Title: Pseudomonas aeruginosa coaC, Coenzyme A biosynthesis bifunctional protein CoaBC [Q9HTN4]

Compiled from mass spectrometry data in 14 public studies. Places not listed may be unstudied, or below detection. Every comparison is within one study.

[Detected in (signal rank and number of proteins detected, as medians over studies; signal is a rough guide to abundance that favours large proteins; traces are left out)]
cultured cells (Pseudomonas aeruginosa with Pseudomonas phage phiKZ) — rank 600 of 3000 (2 studies, 600 to 610)
cultured cells — rank 1100 of 2800 (12 studies, middle half 820 to 1300)
cultured cells (Pseudomonas aeruginosa with Pseudomonas phage WCHPA-P1) — rank 1200 of 3400 (1 study)
pellicle biofilm — rank 960 of 1800 (1 study)
intracellular in epithelial cells (Pseudomonas aeruginosa with Homo sapiens) — rank 1900 of 4200 (1 study)